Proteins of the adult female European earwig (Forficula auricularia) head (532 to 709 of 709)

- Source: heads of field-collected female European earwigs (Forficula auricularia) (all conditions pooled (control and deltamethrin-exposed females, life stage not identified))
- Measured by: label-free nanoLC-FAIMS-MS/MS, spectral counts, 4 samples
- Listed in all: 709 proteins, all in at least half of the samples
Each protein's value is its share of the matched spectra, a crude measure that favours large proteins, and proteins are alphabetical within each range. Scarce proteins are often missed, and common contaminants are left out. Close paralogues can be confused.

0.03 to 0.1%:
- Ig-like domain-containing protein (8235648) [E0W000] from Pediculus humanus
- RNA helicase (A0A0P4VKG1) from Rhodnius neglectus
- Elongation factor 1-alpha (A0A182PQJ0) from Anopheles epiroticus
- Heat shock 70 kDa protein cognate 4 (A0A182WM09) from Anopheles minimus
- Glycerol-3-phosphate dehydrogenase (A0A182XZ58) from Anopheles stephensi
- Histone H2A (A0A1Q3EVU7) from Culex tarsalis
- Guanylate cyclase soluble subunit beta-1 (A0A6B2EBN4) from Phlebotomus kandelakii
- Selenide, water dikinase (A0A7M7GAY2) from Apis mellifera
- Calcium-transporting ATPase sarcoplasmic/endoplasmic reticulum type (Ca-P60A_0) [A0A2S2PSM5] from Schizaphis graminum
- V-type proton ATPase subunit a (FWK35_00002828) [A0A6G0ZL20] from Aphis craccivora
- RRM domain-containing protein (g.15827) [A0A1B6DZ79] from Clastoptera arizonana
- TOG domain-containing protein (g.18670) [A0A1B6CCQ0] from Clastoptera arizonana
- SH2 domain-containing protein (g.40460) [A0A1B6E6D9] from Clastoptera arizonana
- RNA helicase (GEV33_009013) [A0A8J6HHL1] from Tenebrio molitor
- Hydroxysteroid dehydrogenase-like protein 2 (hsdl2) [A0A0A9WUB0] from Lygus hesperus
- Prohibitin (HW555_005815) [A0A835GJ33] from Spodoptera exigua
- Protein kinase C and casein kinase substrate in neurons protein 2 (L798_00303) [A0A067RQP9] from Zootermopsis nevadensis
- Laminin subunit alpha (L798_12192) [A0A067R415] from Zootermopsis nevadensis
- L-glutamate gamma-semialdehyde dehydrogenase (LOC105425051) [A0A6I9W234] from Pogonomyrmex barbatus
- Malic enzyme (LOC115886819) [A0A6J2YEY5] from Sitophilus oryzae
- Talin-1 isoform X5 (LOC551272) [A0A7M7MTG3] from Apis mellifera
- Heterogeneous nuclear ribonucleoprotein R isoform X2 (LOC6896955) [A0A6I8VDA4] from Drosophila pseudoobscura
- Glutamine synthetase (PMACD_LOCUS765) [A0A821LK71] from Pieris macdunnoughi
- 26S proteasome non-ATPase regulatory subunit 11 (Psmd11) [A0A0A9X8I3] from Lygus hesperus
- Sodium/potassium ATPase alpha subunit (Q6W969) from Doru lineare
- 26S proteasome non-ATPase regulatory subunit 2 (WH47_03958) [A0A0L7QUA5] from Habropoda laboriosa

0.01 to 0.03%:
- Integrin beta (5576370) [A0A6I8TEU0] from Aedes aegypti
- Myosin-2 heavy chain (6031760) [B0W187] from Culex quinquefasciatus
- Dynein heavy chain, cytosolic, putative (8231008) [E0VBI6] from Pediculus humanus
- Titin, putative (8237911) [E0VID6] from Pediculus humanus
- dynamin GTPase (A0A023EVR8) from Aedes albopictus
- Protein serine/threonine kinase (A0A023F5V8) from Triatoma infestans
- Tubulin beta chain (A0A023F9R5) from Triatoma infestans
- Putative elongation factor 2-like protein (A0A023FB32) from Triatoma infestans
- Myosin light chain alkali (A0A182GR60) from Aedes albopictus
- Succinate dehydrogenase [ubiquinone] flavoprotein subunit, mitochondrial (A0A182NDK7) from Anopheles dirus
- DZF domain-containing protein (A0A182QEB9) from Anopheles farauti
- Putative histone H3 (A0A1B0CA22) from Lutzomyia longipalpis
- Putative rho guanine nucleotide exchange factor cdep (A0A1B0CGQ3) from Lutzomyia longipalpis
- Uncharacterized protein (A0A1B0DNF3) from Phlebotomus papatasi
- LIM zinc-binding domain-containing protein (A0A1B0EXR1) from Phlebotomus papatasi
- 60S ribosomal protein L36 (A0A1B0FL88) from Glossina morsitans
- Putative mitochondrial nadh dehydrogenase ubiquinone 1 alpha subcomplex (A0A1Q3FPY7) from Culex tarsalis
- Uncharacterized protein (A0A1Y1JX35) from Photinus pyralis
- Ubiquitin-like domain-containing protein (A0A1Y1NJY5) from Photinus pyralis
- T-complex protein 1 subunit eta (A0A6M2DGD8) from Xenopsylla cheopis
- Actin-related protein 2/3 complex subunit (A0A6M2DN69) from Xenopsylla cheopis
- Putative flotillin (A0A7G3AHQ2) from Lutzomyia longipalpis
- Spectrin beta chain (A0A7G3B0D5) from Lutzomyia longipalpis
- Actin-interacting protein 1 (A0A8D8SU99) from Cacopsylla melanoneura
- Spectrin beta chain (A0A8D9FFK7) from Cacopsylla melanoneura
- Serine/threonine protein phosphatase 2A regulatory subunit (A0A8E5JSP2) from Schistocerca gregaria
- Heterogeneous nuclear ribonucleoprotein K (A0A8E5JTD6) from Schistocerca gregaria
- Vacuolar proton pump subunit B (A0A8F0ZV31) from Henosepilachna vigintioctopunctata
- Very long-chain specific acyl-CoA dehydrogenase, mitochondrial (A0A8I6RX76) from Cimex lectularius
- Myosin heavy chain, muscle (A0A8R1WY86) from Acyrthosiphon pisum
- Filamin-B (ALC56_13925) [A0A195EUF3] from Trachymyrmex septentrionalis
- Heat shock 70 kDa protein cognate 5 (ALC60_12616) [A0A151WKA3] from Mycetomoellerius zeteki
- Malate dehydrogenase, mitochondrial (AMK59_1388) [A0A0T6BHV7] from Oryctes borbonicus
- Heat shock protein (AND_001960) [W5JQ40] from Anopheles darlingi
- Heat shock protein cognate 5 (AND_004322) [W5JM27] from Anopheles darlingi
- Complex I-49kD (APICC_01551) [A0A2A3E348] from Apis cerana
- Myotubularin-related protein (APICC_02372) [A0A2A3ETU6] from Apis cerana
- Plastin-3 (APICC_03895) [A0A2A3EAJ0] from Apis cerana
- arginine kinase (ArgK) [A0AA51RGR4] from Kingolus sp. 1 MF-2023a
- calcium/calmodulin-dependent protein kinase (AUGUSTUS-3.0.2_02587) [A0A139WK60] from Tribolium castaneum
- LIM zinc-binding domain-containing protein (B7P43_G03022) [A0A2J7PWG2] from Cryptotermes secundus
- Heterogeneous nuclear ribonucleoprotein 27C (B7P43_G10387) [A0A2J7Q322] from Cryptotermes secundus
- Protein disulfide-isomerase (BEMITA_LOCUS10188) [A0A9P0F4F9] from Bemisia tabaci
- Uncharacterized protein (BEMITA_LOCUS11029) [A0A9P0AKB9] from Bemisia tabaci
- Chromodomain-helicase-DNA-binding protein Mi-2 (BEMITA_LOCUS3696) [A0A9P0CBG0] from Bemisia tabaci
- Dystonin (BEMITA_LOCUS4293) [A0A9P0A7J0] from Bemisia tabaci
- Multiple PDZ domain protein (BEMITA_LOCUS9729) [A0A9P0G0X5] from Bemisia tabaci
- Laminin subunit beta-1 (BINO364_LOCUS3882) [A0A8J9Y3A0] from Brenthis ino
- glutamate synthase (NADH) (CALMAC_LOCUS11784) [A0A653CTU1] from Callosobruchus maculatus
- 60A calcium-transporting ATPase (CaP60A) [A0A2L0CA86] from Episomus sp. INB010
- ADF-H domain-containing protein (CEUTPL_LOCUS11411) [A0A9N9QLZ4] from Ceutorhynchus assimilis
- Eukaryotic translation initiation factor 3 subunit A (CEUTPL_LOCUS1651) [A0A9N9MEQ0] from Ceutorhynchus assimilis
- Titin (CEUTPL_LOCUS8751) [A0A9N9QQF0] from Ceutorhynchus assimilis
- Actin-related protein 2 (Cfor_12182) [A0A6L2PYW6] from Coptotermes formosanus
- Calcium-transporting ATPase (CHIRRI_LOCUS12866) [A0A9N9WZK8] from Chironomus riparius
- Tropomyosin (CINC_LOCUS3787) [A0A9P0BJJ8] from Chrysodeixis includens
- C2H2-type domain-containing protein (CLODIP_2_CD09506) [A0A8S1CUZ1] from Cloeon dipterum
- NADH dehydrogenase [ubiquinone] flavoprotein 2, mitochondrial (CLODIP_2_CD10961) [A0A8S1CHT5] from Cloeon dipterum
- 40S ribosomal protein S3 (CLODIP_2_CD14371) [A0A8S1CA46] from Cloeon dipterum
- Tubulin beta chain (CLODIP_2_CD15379) [A0A8S1D2X0] from Cloeon dipterum
- CSON013730 protein (CSON013730) [A0A336M8Q2] from Culicoides sonorensis
- Voltage-dependent anion-selective channel protein 3 (D910_02085) [U4TXD2] from Dendroctonus ponderosae
- (African queen) hypothetical protein (DCHRY22_LOCUS606) [A0A8J2MFD3] from Danaus chrysippus
- U5 small nuclear ribonucleoprotein 200 kDa helicase (DCHRY22_LOCUS7993) [A0A8J2QQT7] from Danaus chrysippus
- small monomeric GTPase (Dere\GG11120) [B3P7K9] from Drosophila erecta
- enoyl-CoA hydratase (Dere\GG24022) [B3N8F4] from Drosophila erecta
- transketolase (DGUA_6G017906) [A0A3B0KDM0] from Drosophila guanche
- Dihydrolipoyl dehydrogenase (DLD_1) [A0A9Q0NG76] from Pseudolycoriella hygida
- DMXL2 protein (Dmxl2) [A0A836K8K0] from Acromyrmex charruanus
- CLUMA_CG009305, isoform A (EB) [A0A1J1I7Z4] from Clunio marinus
- acetyl-CoA C-acyltransferase (ECHB) [W8AY77] from Ceratitis capitata
- protein-synthesizing GTPase (eIF2g) [Q684K9] from Forficula auricularia
- Four and a half LIM domains protein 2 (Fhl2) [A0A2J7QVP5] from Cryptotermes secundus
- Flotillin-2 (Flo2_2) [A0A2J7RBH4] from Cryptotermes secundus
- Dystonin isoform X3 (FWK35_00005006) [A0A6G0ZHG1] from Aphis craccivora
- fumarate hydratase (g.31564) [A0A1B6DEC2] from Clastoptera arizonana
- Spectrin alpha chain (g.33274) [A0A1B6D7S6] from Clastoptera arizonana
- Electron transfer flavoprotein subunit beta (g.36022) [A0A1B6EF91] from Clastoptera arizonana
- 40S ribosomal protein S4 (g.7462) [A0A1B6HVN1] from Homalodisca liturata
- Discs large 1 (GbDlg1) [F5HSC5] from Gryllus bimaculatus
- eIF-2-alpha kinase activator GCN1 (Gcn1) [A0A2J7PU34] from Cryptotermes secundus
- protein kinase C (GE061_017562) [A0A8S9XB69] from Apolygus lucorum
- DNA-(apurinic or apyrimidinic site) endonuclease (GE061_019053) [A0A6A4JTV2] from Apolygus lucorum
- Importin N-terminal domain-containing protein (GEV33_010317) [A0A8J6HCX5] from Tenebrio molitor
- Ketoreductase domain-containing protein (HERILL_LOCUS5610) [A0A7R8UL65] from Hermetia illucens
- nicotinate phosphoribosyltransferase (HICCMSTLAB_LOCUS10504) [A0A8J2HHM4] from Cotesia congregata
- Heat shock protein 70-2 (Hsp70-2) [A0A8F2TCE3] from Pieris rapae
- Small ribosomal subunit protein uS19 (HW555_005790) [A0A835LAS4] from Spodoptera exigua
- Protein disulfide-isomerase (J437_LFUL007467) [A0A8K0KB15] from Ladona fulva
- Small ribosomal subunit protein RACK1 (J437_LFUL009449) [A0A8K0K9S5] from Ladona fulva
- Beta-actin (J7I578) from Chrysomela populi
- Heat shock 70 kDa protein cognate 4 (K0M31_014716) [A0AA40FGQ5] from Melipona bicolor
- Uncharacterized protein (KPH14_004246) [A0AAD9RYM1] from Odynerus spinipes
- Very long-chain specific acyl-CoA dehydrogenase, mitochondrial (KUF71_001629) [A0AAE1LKL6] from Frankliniella fusca
- Myosin heavy chain, muscle (L798_10870) [A0A067RA03] from Zootermopsis nevadensis
- Protein phosphatase PP2A regulatory subunit A (L9F63_003492) [A0AAD7ZKP6] from Diploptera punctata
- vesicle-fusing ATPase (L9F63_006446) [A0AAD7ZAD5] from Diploptera punctata
- Small ribosomal subunit protein uS5 (L9F63_008214) [A0AAD8E2Y3] from Diploptera punctata
- MPN domain-containing protein (L9F63_012865) [A0AAD8ABJ1] from Diploptera punctata
- RAVE complex protein Rav1 C-terminal domain-containing protein (L9F63_019753) [A0AAD7ZUE9] from Diploptera punctata
- RNA helicase (L9F63_027400) [A0AAD8AAA1] from Diploptera punctata
- Neural-cadherin isoform X2 (LOC101889387) [A0A9J7IHG2] from Musca domestica
- Ras-related protein Rab-8A isoform X1 (LOC105364679) [A0AAJ7DYE6] from Ceratosolen solmsi
- Dynein heavy chain, cytoplasmic isoform X1 (LOC107223737) [A0A6J0BY06] from Neodiprion lecontei
- Electron transfer flavoprotein-ubiquinone oxidoreductase, mitochondrial isoform X1 (LOC108629606) [A0AAJ7WEF4] from Ceratina calcarata
- Dolichyl-diphosphooligosaccharide--protein glycosyltransferase 48 kDa subunit (LOC111596805) [A0A6J1LIB1] from Drosophila hydei
- Ubiquitin carboxyl-terminal hydrolase (LOC112047184) [A0A6J1N4P4] from Bicyclus anynana
- Transcriptional activator protein Pur-beta isoform X7 (LOC113210761) [A0A9C6U6R2] from Frankliniella occidentalis
- Interferon-inducible double-stranded RNA-dependent protein kinase activator A homolog isoform X1 (LOC113398005) [A0A8B8I857] from Vanessa tameamea
- ATP-binding cassette sub-family G member 4 isoform X1 (LOC113512539) [A0A6J1WMA5] from Galleria mellonella
- cGMP-dependent protein kinase (LOC115883044) [A0A6J2Y1K7] from Sitophilus oryzae
- Acetyl-CoA hydrolase (LOC117643953) [A0A6P8YH04] from Thrips palmi
- Unconventional myosin-Va isoform X1 (LOC117646599) [A0A6P8ZP60] from Thrips palmi
- Malate dehydrogenase (LOC117653017) [A0A6P9A894] from Thrips palmi
- Twitchin-like (LOC127750589) [A0A9C6X3T6] from Frankliniella occidentalis
- Spectrin beta chain (LOC4815641) [A0A0R3NYA3] from Drosophila pseudoobscura
- GTP-binding nuclear protein (LSTR_LSTR000433) [A0A482X449] from Laodelphax striatellus
- NADH-ubiquinone oxidoreductase chain 4 (ND4) [A0A678RTQ6] from Eudohrnia metallica
- Electron transfer flavoprotein subunit beta (NEZAVI_LOCUS3740) [A0A9P0EFT0] from Nezara viridula
- Uncharacterized protein (NTEN_LOCUS18035) [A0A6H5HBY6] from Nesidiocoris tenuis
- Uncharacterized protein (NTEN_LOCUS20901) [A0A6H5HFC7] from Nesidiocoris tenuis
- Small ribosomal subunit protein uS3 (PAPOLLO_LOCUS12611) [A0A8S3X0C7] from Parnassius apollo
- (apollo) hypothetical protein (PAPOLLO_LOCUS9871) [A0A8S3WU75] from Parnassius apollo
- MPN domain-containing protein (PIBRA_LOCUS5216) [A0A9P0T9G5] from Pieris brassicae
- Ras-related protein Rab-14 (PV327_005585) [A0AA39KZU4] from Microctonus hyperodae
- Ryanodine receptor (PV327_008421) [A0AA39KH72] from Microctonus hyperodae
- Electron transfer flavoprotein subunit beta (PV328_002421) [A0AA39F698] from Microctonus aethiopoides
- Myosin heavy chain, muscle (PV328_009939) [A0AA39C6V8] from Microctonus aethiopoides
- 40S ribosomal protein S16 (RpS16) [A0A9Q0NFH1] from Pseudolycoriella hygida
- Paramyosin, long form (RR48_15346) [A0A194QW63] from Papilio machaon
- isocitrate dehydrogenase (NADP(+)) (T1HWW5) from Rhodnius prolixus
- Tubulin alpha chain (TBAT_0) [A0A2J7PW92] from Cryptotermes secundus
- Guanine nucleotide-binding protein G(I)/G(S)/G(T) subunit beta-1 (TBIB3V08_LOCUS8536) [A0A7R9F3C5] from Timema bartmani
- vesicle-fusing ATPase (TCMB3V08_LOCUS8826) [A0A7R9JBH4] from Timema californicum
- proton-translocating NAD(P)(+) transhydrogenase (TDIB3V08_LOCUS10401) [A0A7R8ZF40] from Timema douglasi
- WD repeat-containing protein 7 (TDIB3V08_LOCUS210) [A0A7R8Z6J5] from Timema douglasi
- Serine/threonine-protein phosphatase 2A 55 kDa regulatory subunit B (TDIB3V08_LOCUS2294) [A0A7R8VCK9] from Timema douglasi
- Beta-centractin (TGEB3V08_LOCUS7634) [A0A7R9K1Y5] from Timema genevievae
- Ankyrin (TMSB3V08_LOCUS3865) [A0A7R9E6H4] from Timema monikensis
- Troponin T (TnT) [A0A2P1ANK7] from Teleogryllus emma
- Heat shock protein 83 (TRAP1) [A0A034VAK1] from Bactrocera dorsalis
- T-complex protein 1 subunit epsilon (TSAR_001387) [A0A232FBI2] from Trichomalopsis sarcophagae
- Muscle M-line assembly protein unc-89 (TSIB3V08_LOCUS1470) [A0A7R9ANS7] from Timema shepardi
- Tetratricopeptide repeat protein 14 (TSIB3V08_LOCUS2098) [A0A7R9FWK9] from Timema shepardi
- Synaptosomal-associated protein (TTEB3V08_LOCUS1533) [A0A7R9FHA0] from Timema tahoe
- LIM zinc-binding domain-containing protein (TTEB3V08_LOCUS4207) [A0A7R9IDN5] from Timema tahoe
- Selenide, water dikinase (TTEB3V08_LOCUS6513) [A0A7R9IHP4] from Timema tahoe
- Coatomer subunit delta (TTEB3V08_LOCUS8677) [A0A7R9ILW2] from Timema tahoe
- Aconitate hydratase, mitochondrial (WN51_02407) [A0A0M8ZWK8] from Melipona quadrifasciata
- Myosin heavy chain, muscle (WN55_08111) [A0A154PSQ8] from Dufourea novaeangliae
- 60S ribosomal protein L11 (WN55_10668) [A0A154P979] from Dufourea novaeangliae
- Heterogeneous nuclear ribonucleoprotein A1, A2/B1 like protein (WN55_11044) [A0A154PD25] from Dufourea novaeangliae